Title: 11-HETE

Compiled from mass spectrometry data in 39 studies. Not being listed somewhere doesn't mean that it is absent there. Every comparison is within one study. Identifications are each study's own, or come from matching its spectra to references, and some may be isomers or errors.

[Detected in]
blood plasma (Homo sapiens)  11 studies
blood plasma (Mus musculus)  3 studies
blood serum (Mus musculus)  3 studies
feces (Homo sapiens)  2 studies
liver (Mus musculus)  2 studies
corpus luteum (Bos taurus)  1 study
umbilical cord blood plasma (Homo sapiens)  1 study
liver (Homo sapiens)  1 study
colon mucosa (Homo sapiens)  1 study
thyroid (Homo sapiens)  1 study
blood serum (Homo sapiens)  1 study
liver (Macaca fascicularis)  1 study
blood serum (Macaca fascicularis)  1 study
hepatic portal vein serum (Macaca fascicularis)  1 study
bronchoalveolar lavage fluid (Macaca mulatta)  1 study
blood plasma (Macaca mulatta)  1 study
left lung (Macaca mulatta)  1 study
right lung (Macaca mulatta)  1 study
trachea (Macaca mulatta)  1 study
heart (Mus musculus)  1 study
RAW264.7 cells (Mus musculus)  1 study
adipose tissue (Mus musculus)  1 study
cecal contents (Mus musculus)  1 study
lung (Mus musculus)  1 study
spleen (Mus musculus)  1 study
colon (Mus musculus)  1 study
feces (Mus musculus)  1 study
CD8+ T cells (Mus musculus)  1 study
blood plasma (Ovis aries)  1 study
adipose tissue (Ovis aries)  1 study
pulmonary artery (Ovis aries)  1 study
colon (Rattus norvegicus)  1 study
blood plasma (Rattus norvegicus)  1 study
feces (microbial community with Homo sapiens)  1 study

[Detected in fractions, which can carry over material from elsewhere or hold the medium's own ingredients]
platelets, platelet releasate (Homo sapiens)  1 study
bone marrow-derived macrophages, culture medium (Mus musculus)  1 study

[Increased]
coconut oil high-fat diet vs chow diet [blood plasma of male C57BL/6N mice fed for 24 weeks]: 3.8-fold (n=4)
immediately after race walking vs before exercise [serum of male student race walkers]: 1.6-fold (n=19)
SACM (1%, 3 h) vs untreated, wild type [supernatants of polarized bone marrow-derived macrophages from female mice (polarization phenotype not specified per column)]: 6.5-fold (n=4)
SACM (1%, 3 h) vs untreated, wild type [supernatants of polarized bone marrow-derived macrophages from male mice (polarization phenotype not specified per column)]: 5.5-fold (n=5)
G6pd knockout vs G6pd control [activated splenic naive CD8+ T cells from male C57BL/6J mice, cultured with anti-CD3, anti-CD28 and IL-2 for 24 h]: 2.9-fold (n=3)
high-fat diet (placebo water) vs chow diet [cecal contents of C57BL/6J mice]: 4.3-fold (n=3)
1 µM ionomycin (15 min) vs DMSO vehicle control [releasate supernatant of size-exclusion-purified human blood platelets]: 8.8-fold (n=24)
Kdo2-Lipid A (8 h) vs untreated [mouse RAW 264.7 macrophage cells]: 15-fold (n=3)
Kdo2-Lipid A (12 h) vs untreated [mouse RAW 264.7 macrophage cells]: 14-fold (n=3)
Kdo2-Lipid A (24 h) vs untreated [mouse RAW 264.7 macrophage cells]: 6.8-fold (n=3)
Kdo2-Lipid A vs no Kdo2-Lipid A (24 h), both with compactin [mouse RAW 264.7 macrophage cells]: 4.9-fold (n=3)

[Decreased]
EPA-FFA vs control diet [blood plasma of male F344 Pirc rats]: 2.2-fold (n=7)
high-dose TP-252 vs control diet [blood plasma of male F344 Pirc rats]: 2.6-fold (n=7)
high-dose TP-252 plus naproxen vs control diet [blood plasma of male F344 Pirc rats]: 3.8-fold (n=7)
EPA-FFA vs control diet [tumor-adjacent normal colon of male F344 Pirc rats]: 2.2-fold (n=7)
high-dose TP-252 vs control diet [tumor-adjacent normal colon of male F344 Pirc rats]: 2-fold (n=7)
high-dose TP-252 plus naproxen vs control diet [tumor-adjacent normal colon of male F344 Pirc rats]: 3.1-fold (n=7)
age 24 months vs birth [feces of infants and young children]: 6.8-fold (n=40)
myocardial infarction (3 days) vs sham [spleen of adult mice]: 2.3-fold (n=9)